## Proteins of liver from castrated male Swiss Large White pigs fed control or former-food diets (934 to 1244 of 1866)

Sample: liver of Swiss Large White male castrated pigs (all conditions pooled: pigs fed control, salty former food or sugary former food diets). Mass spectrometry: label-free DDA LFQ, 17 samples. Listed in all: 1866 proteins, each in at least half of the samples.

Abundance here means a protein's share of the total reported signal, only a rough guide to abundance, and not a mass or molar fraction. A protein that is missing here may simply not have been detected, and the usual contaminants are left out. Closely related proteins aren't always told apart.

934. STAT1 – Signal transducer and activator of transcription 1 [Q764M5] | 59 ppm
935. PSMD3 – 26S proteasome non-ATPase regulatory subunit 3 [F1RXA7] | 59 ppm
936. SEC24C – SEC24 homolog C, COPII coat complex component [A0A5G2RK54] | 59 ppm
937. PTGES3 – Prostaglandin E synthase 3 [A0A5G2QBU2] | 59 ppm
938. TFRC – Transferrin receptor protein 1 [Q8HZV3] | 59 ppm
939. EIF3A – Eukaryotic translation initiation factor 3 subunit A [F1S4P6] | 59 ppm
940. MCEE – Methylmalonyl-CoA epimerase [A0A8W4F9Q9] | 59 ppm
941. DDX3X – RNA helicase [A0A5G2R8C2] | 58 ppm
942. LDHD – Lactate dehydrogenase D [F1S451] | 58 ppm
943. RPS26 – Small ribosomal subunit protein eS26 [P49171] | 58 ppm
944. AP2M1 – AP-2 complex subunit mu [A0A286ZPR1] | 58 ppm
945. SLC25A6 – ADP/ATP translocase 3 [Q6QRN9] | 58 ppm
946. LOC100156325 – Serpin domain-containing protein [A0A287B2Z5] | 58 ppm
947. KHSRP – KH-type splicing regulatory protein [A0A286ZY30] | 57 ppm
948. AP1B1 – AP complex subunit beta [A0A287B5G9] | 57 ppm
949. DHFR – Dihydrofolate reductase [P00377] | 57 ppm
950. A0A075B7J0 – Ig-like domain-containing protein | 57 ppm
951. SRPRB – Signal recognition particle receptor subunit beta [A0A5G2QD86] | 57 ppm
952. LOC100526118 – Glutathione S-transferase [A0A287AXU5] | 57 ppm, detected in 11 of 17
953. PSMB2 – Proteasome subunit beta [A0A5G2R6J1] | 57 ppm
954. PDCD6IP – Programmed cell death 6 interacting protein [A0A287A5B4] | 57 ppm
955. SIGLEC1 – Sialoadhesin [A7LCJ3] | 57 ppm
956. UQCRB – Cytochrome b-c1 complex subunit 7 [A0A286ZPR8] | 57 ppm
957. PSMC5 – 26S proteasome regulatory subunit 8 [P62197] | 57 ppm
958. FAHD1 – Fumarylacetoacetate hydrolase domain containing 1 [A0A287BCW7] | 56 ppm
959. RPS24 – 40S ribosomal protein S24 [I3LJP6] | 56 ppm
960. DDAH1 – dimethylargininase [A0A287BBK0] | 56 ppm
961. OXSM – 3-oxoacyl-[acyl-carrier-protein] synthase, mitochondrial [F1RS43] | 56 ppm
962. ARPC2 – Arp2/3 complex 34 kDa subunit [F1SS01] | 56 ppm, detected in 16 of 17
963. ATP6V1A – V-type proton ATPase catalytic subunit A [Q29048] | 56 ppm
964. PSMD1 – 26S proteasome non-ATPase regulatory subunit 1 [F1SMW9] | 55 ppm
965. DBNL – Drebrin like [A0A287ADG1] | 55 ppm
966. PSMB4 – Proteasome subunit beta type-4 [Q29384] | 55 ppm
967. TFR2 – Transferrin receptor 2 [A0A5G2QD61] | 55 ppm
968. KPNB1 – Importin subunit beta-1 [F1RWJ5] | 55 ppm
969. SMG1 – non-specific serine/threonine protein kinase [A0A5G2QX10] | 55 ppm
970. RAB11A – Ras-related protein Rab-11A [Q52NJ1] | 55 ppm
971. GMPPB – Mannose-1-phosphate guanylyltransferase catalytic subunit beta [P0C5I2] | 55 ppm
972. ALDH1L2 – 10-formyltetrahydrofolate dehydrogenase [F1SG41] | 54 ppm, detected in 10 of 17
973. OSTC – Oligosaccharyltransferase complex subunit [A0A5G2RKZ8] | 54 ppm
974. LHPP – Phospholysine phosphohistidine inorganic pyrophosphate phosphatase [A0A480STU2] | 54 ppm
975. PSMD5 – 26S proteasome non-ATPase regulatory subunit 5 [A0A8W4FG81] | 54 ppm
976. TMED7 – Transmembrane emp24 domain-containing protein 7 [A0A286ZPD7] | 54 ppm
977. CBR4 – Carbonyl reductase 4 [F1RIX8] | 54 ppm
978. LGALS1 – Galectin-1 [Q49I35] | 54 ppm
979. ARPC3 – Actin-related protein 2/3 complex subunit 3 [B5APU8] | 54 ppm
980. AMBP – Protein AMBP [P04366] | 53 ppm
981. ATP5ME – ATP synthase F(0) complex subunit e, mitochondrial [Q9MYT8] | 53 ppm
982. RBMXL1 – RBMX like 1 [K7GRX3] | 53 ppm
983. RPL37A – Ribosomal protein L37a [A0A287AME4] | 53 ppm
984. RPL35A – 60S ribosomal protein L35a [A0A8W4FBF3] | 53 ppm
985. CERS2 – Ceramide synthase 2 [A0A287A843] | 52 ppm
986. ABCC2 – ABC-type glutathione-S-conjugate transporter [F1S8V9] | 52 ppm
987. GALE – UDP-glucose 4-epimerase [A0A287A8P8] | 52 ppm
988. RAB5C – RAB5C, member RAS onco family [A0A5G2R4N3] | 52 ppm
989. NACA – NAC-A/B domain-containing protein [A0A5G2R5U8] | 52 ppm
990. CTSZ – cathepsin X [A5GFX7] | 52 ppm
991. PSMC3 – Proteasome 26S subunit, ATPase 3 [A0A8W4FR49] | 51 ppm
992. UBE2V1 – Ubiquitin conjugating enzyme E2 V1 [A0A287BSL7] | 51 ppm
993. ALDH16A1 – Aldehyde dehydrogenase 16 family member A1 [A0A287AEA5] | 51 ppm
994. RANBP1 – RAN binding protein 1 [A0A287BA60] | 51 ppm
995. AK4 – Adenylate kinase 4, mitochondrial [B1NI70] | 51 ppm
996. PSMC6 – Proteasome 26S subunit, ATPase 6 [A0A8W4FQU7] | 50 ppm
997. CRIP2 – Cysteine rich protein 2 [A0A5G2QBE4] | 50 ppm
998. DCN – Decorin [Q9XSD9] | 50 ppm
999. EIF4A2 – ATP-dependent RNA helicase [A0A8W4FFD6] | 50 ppm
1000. EIF6 – Eukaryotic translation initiation factor 6 [I3L8I5] | 50 ppm
1001. RPS27 – 40S ribosomal protein S27 [A0A8W4FF21] | 50 ppm
1002. MT-CO1 – Cytochrome c oxidase subunit 1 [O79876] | 50 ppm
1003. FARSB – Phenylalanine--tRNA ligase beta subunit [I3LUM8] | 50 ppm
1004. EIF2S3B – protein-synthesizing GTPase [A0A287APW7] | 50 ppm
1005. MLEC – Malectin [A0A286ZWU9] | 49 ppm
1006. MYDGF – Myeloid derived growth factor [M3UZ63] | 49 ppm
1007. GLRX5 – Glutaredoxin 5 [F1SAR5] | 49 ppm
1008. C4BPA – Sushi domain-containing protein [A0A287BTH4] | 49 ppm
1009. PGM3 – Phosphoacetylglucosamine mutase [F1RQM2] | 49 ppm
1010. GART – Trifunctional purine biosynthetic protein adenosine-3 [A0A8W4FJW8] | 49 ppm
1011. MPC2 – Mitochondrial pyruvate carrier [F1RPU8] | 49 ppm
1012. ARPC1A – Actin-related protein 2/3 complex subunit [F1REX9] | 49 ppm
1013. OBSCN – Obscurin, cytoskeletal calmodulin and titin-interacting RhoGEF [A0A8W4FC20] | 49 ppm, detected in 14 of 17
1014. IYD – Iodotyrosine deiodinase 1 [A0A287BQ51] | 49 ppm, detected in 15 of 17
1015. TDH – L-threonine 3-dehydrogenase, mitochondrial [Q8MIR0] | 49 ppm
1016. PSMB3 – Proteasome subunit beta [A0A286ZN52] | 49 ppm
1017. APEH – Acylamino-acid-releasing enzyme [P19205] | 49 ppm
1018. TRIM25 – Tripartite motif containing 25 [A0A5G2QSW4] | 48 ppm
1019. CDC37 – Hsp90 co-chaperone Cdc37 [Q684M6] | 48 ppm
1020. SERPING1 – Plasma protease C1 inhibitor [F1SJW8] | 47 ppm
1021. PPP2CA – Serine/threonine-protein phosphatase 2A catalytic subunit alpha isoform [P67776] | 47 ppm
1022. RPLP2 – Large ribosomal subunit protein P2 [Q29315] | 47 ppm
1023. PSMD11 – Proteasome 26S subunit, non-ATPase 11 [F1RKW8] | 47 ppm
1024. A0A8W4F807 – Ig-like domain-containing protein | 47 ppm
1025. LACTB – Lactamase beta [F1S089] | 47 ppm
1026. SEC24A – Protein transport protein Sec24A isoform 1 [A0A287AWQ7] | 47 ppm
1027. HSD17B8 – (3R)-3-hydroxyacyl-CoA dehydrogenase [Q9XT00] | 47 ppm
1028. YARS1 – Tyrosine--tRNA ligase [I3L804] | 46 ppm
1029. MBL1 – Mannose-binding protein A [Q5U9S1] | 46 ppm
1030. PSMC4 – Proteasome 26S subunit, ATPase 4 [A0A287B4P8] | 46 ppm
1031. FARSA – phenylalanine--tRNA ligase [A0A5G2QQL7] | 46 ppm
1032. SRSF2 – Serine/arginine-rich splicing factor 2 [Q06A98] | 46 ppm
1033. DYNLL2 – Dynein light chain [A0A5G2R8I6] | 46 ppm
1034. TPP1 – Tripeptidyl-peptidase 1 [I3L812] | 46 ppm
1035. PDHA1 – Pyruvate dehydrogenase E1 component subunit alpha, somatic form, mitochondrial [P29804] | 46 ppm
1036. LOC100626015 – Prealbumin-like fold domain-containing protein [I3LLW7] | 45 ppm
1037. GAS2 – Growth arrest specific 2 [A0A286ZZW5] | 45 ppm
1038. PSMD13 – 26S proteasome non-ATPase regulatory subunit 13 [A0A5G2R6X9] | 45 ppm
1039. COL6A5 – Collagen type VI alpha 5 chain [A0A8W4FGF1] | 45 ppm, detected in 15 of 17
1040. RCN1 – Reticulocalbin-1 [F1SGP8] | 45 ppm
1041. STBD1 – CBM20 domain-containing protein [F1RYS9] | 45 ppm
1042. NONO – Non-POU domain containing octamer binding [I3LSU1] | 45 ppm
1043. TPM2 – Tropomyosin 2 [A0A8W4FLZ3] | 45 ppm
1044. POSTN – Periostin [I3LDM1] | 44 ppm
1045. CD81 – Tetraspanin [A0A5G2RLN1] | 44 ppm
1046. QARS1 – glutamine--tRNA ligase [M3TYW5] | 44 ppm
1047. ACADVL – Acyl-CoA dehydrogenase very long chain [F1ST43] | 44 ppm
1048. A0A287A4Q2 – Uncharacterized protein | 44 ppm
1049. SCCPDH – Saccharopine dehydrogenase-like oxidoreductase [A0A5G2QMU5] | 44 ppm
1050. LOC100517166 – Transmembrane protein 14C [A0A480ZG93] | 44 ppm
1051. SH3GLB2 – Endophilin-B2 isoform X11 [A0A480KI35] | 44 ppm
1052. ELAVL1 – ELAV-like protein [D3K5N7] | 44 ppm
1053. CAPZA2 – F-actin-capping protein subunit alpha-2 [Q29221] | 44 ppm
1054. LPP – LIM domain containing preferred translocation partner in lipoma [I3LUY1] | 43 ppm
1055. SEC61B – Protein transport protein Sec61 subunit beta [F2Z5P0] | 43 ppm
1056. HACD3 – Very-long-chain (3R)-3-hydroxyacyl-CoA dehydratase [F1SJK6] | 43 ppm
1057. RTN3 – Reticulon [A0A8W4FJV6] | 43 ppm
1058. ACACA – acetyl-CoA carboxylase [A0A287BBE6] | 43 ppm
1059. UBE2L3 – Ubiquitin-conjugating enzyme E2L 3 [B8Y648] | 43 ppm
1060. SIGMAR1 – Sigma non-opioid intracellular receptor 1 [A0A287BCF9] | 43 ppm
1061. ILK – Integrin-linked protein kinase [A0A287A8C3] | 43 ppm
1062. PDCD6 – Programmed cell death 6 [A0A8W4F839] | 43 ppm
1063. ATP9A – Phospholipid-transporting ATPase [K7GKR3] | 43 ppm, detected in 12 of 17
1064. SH3BGRL3 – SH3 domain binding glutamate rich protein like 3 [A0A8W4FIG2] | 43 ppm
1065. NDUFV1 – NADH dehydrogenase [ubiquinone] flavoprotein 1, mitochondrial [F1RVN1] | 43 ppm
1066. ABCA8 – ATP binding cassette subfamily A member 8 [I3L612] | 42 ppm
1067. NCLN – Nicalin [A0A481CWD2] | 42 ppm
1068. FIS1 – Mitochondrial fission 1 protein [A0A287ADK7] | 42 ppm
1069. GSS – Glutathione synthetase [F1S4X9] | 42 ppm
1070. UFM1 – Ubiquitin-fold modifier 1 [M3UZ42] | 42 ppm
1071. MPC1 – Mitochondrial pyruvate carrier [A0A5G2REF7] | 42 ppm, detected in 16 of 17
1072. FBN1 – Fibrillin-1 [Q9TV36] | 41 ppm
1073. TMED2 – GOLD domain-containing protein [A0A8W4FFC7] | 41 ppm, detected in 16 of 17
1074. TUBA8 – Tubulin alpha chain [A0A287B5H5] | 41 ppm
1075. A0A075B7I6 – Ig-like domain-containing protein | 41 ppm
1076. TBCA – Tubulin-specific chaperone A [F1S2G3] | 40 ppm
1077. TARS1 – threonine--tRNA ligase [F1SP18] | 40 ppm
1078. RBP5 – Cellular retinol binding protein 5 [B9P3U4] | 40 ppm
1079. OLA1 – Obg-like ATPase 1 [A0A8W4FBC7] | 40 ppm, detected in 15 of 17
1080. MYO1C – Myosin IC [I3LIL4] | 40 ppm
1081. K7GS22 – ATP synthase F1 subunit epsilon | 40 ppm, detected in 9 of 17
1082. PA2G4 – Peptidase M24 domain-containing protein [F1SPH1] | 40 ppm
1083. ARPC5 – Actin-related protein 2/3 complex subunit 5 [A0A8X9AEQ6] | 40 ppm
1084. THOP1 – Thimet oligopeptidase [P47788] | 40 ppm
1085. RSC1A1 – Regulator of solute carriers 1 [A0A5G2QHK1] | 40 ppm
1086. EHD1 – EH domain containing 1 [A0A5G2RHH2] | 39 ppm
1087. TPMT – Thiopurine S-methyltransferase [F1RUH7] | 39 ppm
1088. PSMC1 – 26S protease regulatory subunit 4 [F2Z5J1] | 39 ppm
1089. DHCR7 – 7-dehydrocholesterol reductase [I3LKI5] | 39 ppm
1090. YWHAQ – 14-3-3 protein theta [A0A5G2QZA1] | 39 ppm
1091. RBKS – Ribokinase [A0A5G2RG09] | 39 ppm
1092. OAT – Ornithine aminotransferase [F1SDP3] | 39 ppm
1093. ISOC1 – Isochorismatase domain containing 1 [F1RKJ9] | 39 ppm
1094. A0A287AE51 – Ig-like domain-containing protein | 39 ppm
1095. BSG – Basigin [A0A5G2QW86] | 39 ppm
1096. GPHN – Gephyrin [A0A5G2QZ15] | 39 ppm
1097. GMDS – GDP-mannose 4,6-dehydratase [A0A287BMI3] | 39 ppm
1098. HAL – Histidine ammonia-lyase [F1SQR7] | 39 ppm
1099. GMPR2 – GMP reductase [F1SGN8] | 39 ppm
1100. GMFB – Glia maturation factor [I3L5V7] | 39 ppm
1101. LTF – Lactotransferrin [P14632] | 38 ppm
1102. PRPS2 – ribose-phosphate diphosphokinase [K7GL74] | 38 ppm
1103. SNX5 – Sorting nexin [F1SBI1] | 38 ppm
1104. LTC4S – Leukotriene C4 synthase [I3LEI1] | 38 ppm
1105. RPL36A – Large ribosomal subunit protein eL42 [P83884] | 38 ppm
1106. CMAS – N-acylneuraminate cytidylyltransferase [A0A5G2QLT5] | 38 ppm
1107. PPP1CA – Serine/threonine-protein phosphatase [Q2EHH8] | 38 ppm
1108. VAPA – VAMP associated protein A [A0A287AC42] | 38 ppm
1109. SEPTIN11 – Septin [F1RYS5] | 38 ppm
1110. EIF4G1 – Eukaryotic translation initiation factor 4 gamma 1 [A0A286ZZG7] | 38 ppm
1111. EIF3C – Eukaryotic translation initiation factor 3 subunit C [A0A287AVR0] | 38 ppm
1112. GCSH – Glycine cleavage system H protein [A0A287BA24] | 38 ppm
1113. APIP – Methylthioribulose-1-phosphate dehydratase [A0A5G2R267] | 38 ppm
1114. DNAJC3 – DnaJ heat shock protein family (Hsp40) member C3 [A0A8W4F9W0] | 38 ppm
1115. SNTB1 – Syntrophin beta 1 [F1S288] | 37 ppm
1116. NDUFA10 – NADH dehydrogenase [ubiquinone] 1 alpha subcomplex subunit 10, mitochondrial [F1SIS9] | 37 ppm
1117. PROC – Vitamin K-dependent protein C [Q9GLP2] | 37 ppm
1118. DNAJA2 – DnaJ heat shock protein family (Hsp40) member A2 [F1RP05] | 37 ppm
1119. TFAM – Transcription factor A, mitochondrial [Q5D144] | 37 ppm
1120. NANS – N-acetylneuraminate synthase [A0A287B0V1] | 37 ppm
1121. ENTPD8 – Ectonucleoside triphosphate diphosphohydrolase 8 [F1RVW6] | 37 ppm
1122. CNBP – CCHC-type zinc finger nucleic acid binding protein [A0A287B975] | 37 ppm
1123. HMOX2 – Heme oxygenase [F1RK58] | 37 ppm
1124. PGLS – 6-phosphogluconolactonase [A0A287APK0] | 36 ppm
1125. PLPBP – Pyridoxal phosphate homeostasis protein [F1RX84] | 36 ppm
1126. MECR – Mitochondrial trans-2-enoyl-CoA reductase [A0A5G2R0S9] | 36 ppm
1127. STOML2 – Stomatin like 2 [A0A286ZSD7] | 36 ppm
1128. CFL2 – Cofilin-2 [Q5G6V9] | 36 ppm
1129. EWSR1 – EWS RNA binding protein 1 [A0A287A6T1] | 36 ppm
1130. OCIAD2 – OCIA domain containing 2 [F1SE82] | 36 ppm
1131. APRT – Adenine phosphoribosyltransferase [F1S6K5] | 36 ppm
1132. A0A5G2RGI4 – UBC core domain-containing protein | 36 ppm
1133. GPT2 – alanine transaminase [A0A287BGP0] | 36 ppm, detected in 15 of 17
1134. ARPC1B – Actin-related protein 2/3 complex subunit [B5APU6] | 36 ppm
1135. HNRNPUL2 – Heteroous nuclear ribonucleoprotein U like 2 [I3LUR1] | 36 ppm
1136. PDXK – Pyridoxal kinase [O46560] | 36 ppm
1137. MAP2K2 – Mitogen-activated protein kinase kinase 2 [A0A8W4FH48] | 36 ppm
1138. GJB1 – Gap junction protein [F1RSW9] | 35 ppm
1139. NADSYN1 – Glutamine-dependent NAD(+) synthetase [A0A480X661] | 35 ppm
1140. MYBBP1A – MYB binding protein 1a [A0A286ZYY8] | 35 ppm
1141. OGN – Osteoglycin [A0A0H5ANC0] | 35 ppm
1142. SULT1E1 – Sulfotransferase [A0A286ZW98] | 35 ppm
1143. DHTKD1 – Dehydrogenase E1 and transketolase domain containing 1 [A0A287ALM2] | 35 ppm
1144. RPLP1 – Ribosomal protein lateral stalk subunit P1 [A0A8W4FCJ8] | 35 ppm
1145. LOC396684 – Serpin domain-containing protein [F1SCC7] | 35 ppm
1146. SNRPD1 – Small nuclear ribonucleoprotein Sm D1 [F2Z5G9] | 35 ppm
1147. CLU – Clusterin [Q29549] | 35 ppm
1148. APOA4 – Apolipoprotein A-IV [O46409] | 35 ppm
1149. SLC4A1 – Anion exchange protein [K7GR72] | 35 ppm, detected in 13 of 17
1150. A0A5G2QXT5 – Ig-like domain-containing protein | 35 ppm
1151. AFMID – Kynurenine formamidase [A0A287A0R5] | 34 ppm
1152. F6Q469 – Serpin domain-containing protein | 34 ppm
1153. TMBIM6 – Bax inhibitor 1 [Q66RM2] | 34 ppm
1154. HP1BP3 – Heterochromatin protein 1 binding protein 3 [F1SU06] | 34 ppm
1155. EIF3B – Eukaryotic translation initiation factor 3 subunit B [M3TYC1] | 34 ppm
1156. EIF3I – Eukaryotic translation initiation factor 3 subunit I [A0A8W4FGP4] | 34 ppm
1157. VARS1 – Valine--tRNA ligase [A0A287BPW4] | 34 ppm
1158. TMEM97 – Transmembrane protein 97 [A0A8W4FFF2] | 34 ppm, detected in 16 of 17
1159. TPD52 – Tumor protein D52 [A0A286ZLX7] | 34 ppm
1160. MSMO1 – Methylsterol monooxygenase 1 [Q6UGB2] | 34 ppm, detected in 16 of 17
1161. FAU – Small ribosomal subunit protein eS30 [P62863] | 33 ppm
1162. PLGRKT – Plasminogen receptor with a C-terminal lysine [F1SK49] | 33 ppm
1163. EIF3D – Eukaryotic translation initiation factor 3 subunit D [F1SKJ5] | 33 ppm
1164. SRSF7 – Serine and arginine rich splicing factor 7 [F1S4R5] | 33 ppm
1165. AUH – AU RNA binding methylglutaconyl-CoA hydratase [F1RN10] | 33 ppm
1166. PHPT1 – 14 kDa phosphohistidine phosphatase [P59083] | 33 ppm
1167. SEPHS2 – Selenide, water dikinase 2 [A1YIZ1] | 33 ppm
1168. HDHD3 – Haloacid dehalogenase-like hydrolase domain-containing protein 3 [A0A287A5Y1] | 33 ppm
1169. PURA – Purine rich element binding protein A [A0A5G2RGK0] | 33 ppm, detected in 16 of 17
1170. ERAP1 – Aminopeptidase [K7GLU6] | 33 ppm, detected in 16 of 17
1171. GET3 [A0A287AIE6] | 33 ppm
1172. OCIAD1 – OCIA domain-containing protein 1 [A0A8W4FAD4] | 33 ppm
1173. MTARC1 – Mitochondrial amidoxime-reducing component 1 [A0A287B6R1] | 33 ppm
1174. TXNDC12 – Thioredoxin domain-containing protein 12 [A0A481A893] | 33 ppm
1175. HSD3B7 – Hydroxy-delta-5-steroid dehydrogenase, 3 beta- and steroid delta-isomerase 7 [A0A286ZXF3] | 32 ppm
1176. RPL29 – Large ribosomal subunit protein eL29 [Q95281] | 32 ppm
1177. F9 – Coagulation factor IX [P16293] | 32 ppm
1178. IARS2 – isoleucine--tRNA ligase [A0A480QG80] | 32 ppm
1179. ADI1 – Acireductone dioxygenase [I3LEI8] | 32 ppm
1180. ERLIN2 – Erlin [A0A287BRP6] | 32 ppm
1181. FCN2 – Ficolin-2 [Q29041] | 32 ppm
1182. DLAT – Acetyltransferase component of pyruvate dehydrogenase complex [A0A5G2QFC4] | 32 ppm
1183. GSTA4 – glutathione transferase [A0A8W4FFQ8] | 32 ppm, detected in 16 of 17
1184. RPS6KA3 – non-specific serine/threonine protein kinase [A0A287A3K5] | 31 ppm, detected in 15 of 17
1185. OAS2 – 2-5 oligoadenylate synthase [A0A5G2QPJ5] | 31 ppm, detected in 16 of 17
1186. ILF2 – Interleukin enhancer-binding factor 2 [K7GS49] | 31 ppm
1187. FAM120A – Family with sequence similarity 120A [F1SUD6] | 31 ppm
1188. ATP6V1B2 – Vacuolar proton pump subunit B [F1RMZ8] | 31 ppm
1189. UBE2D2 – Ubiquitin-conjugating enzyme E2 D3 isoform 2 [A0A288CFV1] | 31 ppm
1190. CTSS – Cathepsin S [A0A8W4FLC2] | 31 ppm
1191. BLVRA – Biliverdin reductase A [A0A480V8U1] | 31 ppm, detected in 13 of 17
1192. HNRNPR – Heteroous nuclear ribonucleoprotein R [A0A8W4FHQ4] | 30 ppm
1193. TPP2 – Tripeptidyl-peptidase 2 [I3LEY6] | 30 ppm
1194. SELENOI – Selenoprotein I [I3L5E9] | 30 ppm, detected in 15 of 17
1195. PPID – Peptidylprolyl isomerase D [F1RTY6] | 30 ppm
1196. EPS8L2 – EPS8 like 2 [A0A286ZVR9] | 30 ppm
1197. TRAP1 – TNF receptor associated protein 1 [A0A5G2QSC2] | 30 ppm
1198. PGRMC2 – Progesterone receptor membrane component 2 [A0A8W4FA00] | 30 ppm
1199. DERA – deoxyribose-phosphate aldolase [F1SQY2] | 30 ppm
1200. ALYREF – Aly/REF export factor [A0A287BET5] | 30 ppm
1201. NUDT5 – ADP-sugar pyrophosphatase isoform 1 [A0A480XE17] | 30 ppm
1202. TPT1 – Translationally-controlled tumor protein [P61288] | 30 ppm
1203. Jup – Junction plakoglobin [Q8WNW3] | 30 ppm
1204. RPS27L – 40S ribosomal protein S27 [F2Z5B7] | 30 ppm
1205. RSU1 – Ras suppressor protein 1 [A0A8W4F6H9] | 30 ppm
1206. TTPA – Alpha tocopherol transfer protein [A0A286ZSF1] | 30 ppm
1207. RER1 – Protein RER1 [I3LJI0] | 30 ppm
1208. SLC35A3 – Solute carrier family 35 member A3 [A0A288CG62] | 30 ppm
1209. PPP3CA – Serine/threonine-protein phosphatase [A0A8W4FKQ1] | 30 ppm
1210. SSB – Lupus La protein [F1S1V1] | 30 ppm
1211. PACSIN3 – Protein kinase C and casein kinase substrate in neurons 3 [A0A287AQ12] | 30 ppm
1212. GALT – Galactose-1-phosphate uridylyltransferase [F1S3U0] | 29 ppm
1213. NDUFS2 – NADH dehydrogenase [ubiquinone] iron-sulfur protein 2, mitochondrial [A0A5G2R3N7] | 29 ppm
1214. CKB – Creatine kinase B-type [Q29594] | 29 ppm
1215. CCDC47 – PAT complex subunit CCDC47 [I3LAE8] | 29 ppm
1216. OSBPL1A – Oxysterol-binding protein [A0A5G2QT92] | 29 ppm
1217. ACOT6 – Acyl-CoA thioesterase 6 [A0A5G2QKD6] | 29 ppm, detected in 15 of 17
1218. PPCS – Phosphopantothenoylcysteine synthetase [F1SF93] | 29 ppm
1219. TAPBP – TAP binding protein [A0A5G2R356] | 29 ppm
1220. RENBP – N-acylglucosamine 2-epimerase [P17560] | 29 ppm
1221. PICALM – Phosphatidylinositol binding clathrin assembly protein [A0A5G2RAI6] | 29 ppm
1222. NDUFS3 – NADH dehydrogenase [ubiquinone] iron-sulfur protein 3, mitochondrial [A0A286ZNN4] | 29 ppm
1223. MPI – Mannose-6-phosphate isomerase [A0A287BNZ5] | 29 ppm, detected in 16 of 17
1224. H2AZ2 – Histone H2A [A0A5G2R318] | 28 ppm, detected in 16 of 17
1225. MAN2A1 – Alpha-mannosidase [F1RM55] | 28 ppm
1226. MESD – LRP chaperone MESD [F1RIE0] | 28 ppm
1227. PSMD7 – Proteasome 26S subunit, non-ATPase 7 [A0A287AEH0] | 28 ppm
1228. FKBP3 – peptidylprolyl isomerase [I3LR51] | 28 ppm
1229. SLC16A1 – Monocarboxylate transporter 1 [A0A287AM51] | 28 ppm
1230. GMPR – GMP reductase [F1RUJ4] | 28 ppm
1231. EIF2A – Eukaryotic translation initiation factor 2A [F1SJN5] | 28 ppm
1232. NDUFV3 – NADH dehydrogenase [ubiquinone] flavoprotein 3, mitochondrial [A0A287AWH6] | 28 ppm
1233. SSR3 – Translocon-associated protein subunit gamma [I3LGD6] | 28 ppm
1234. SUB1 – Activated RNA polymerase II transcriptional coactivator p15 [A0A287AUW4] | 28 ppm
1235. A0A286ZUL8 – Ig-like domain-containing protein | 28 ppm
1236. SERBP1 – Plasminogen activator inhibitor 1 RNA-binding protein isoform 1 [F1S827] | 28 ppm
1237. CD5L – CD5 molecule like [A0A287AE58] | 27 ppm
1238. ACP1 – Low molecular weight phosphotyrosine protein phosphatase [A0A8W4FLI1] | 27 ppm
1239. UQCR10 – Complex III subunit 9 [Q2EN79] | 27 ppm, detected in 16 of 17
1240. HMOX1 – Heme oxygenase 1 [P32394] | 27 ppm
1241. LIPA – Lipase [A0A287AN93] | 27 ppm
1242. RBM14 – RNA binding motif protein 14 [A0A287B401] | 27 ppm
1243. NHERF2 – Na(+)/H(+) exchange regulatory cofactor NHE-RF [B6EAV5] | 27 ppm
1244. MIA3 – MIA SH3 domain ER export factor 3 [A0A287AKP0] | 27 ppm